**Mesocricetus auratus Zmpste24 (CAAX prenyl protease) [A0A1U7QYQ5]**

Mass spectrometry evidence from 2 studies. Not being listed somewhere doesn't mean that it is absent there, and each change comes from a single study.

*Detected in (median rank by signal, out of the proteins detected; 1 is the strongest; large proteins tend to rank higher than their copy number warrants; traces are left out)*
BHK-21 cells | no. 770 of 7000 (1 study)
inferior colliculus | no. 2100 of 5000 (1 study)

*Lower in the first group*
4 °C cold exposure vs 37 °C, in hamster BHK-21 fibroblast cells: 1.5-fold (n=4)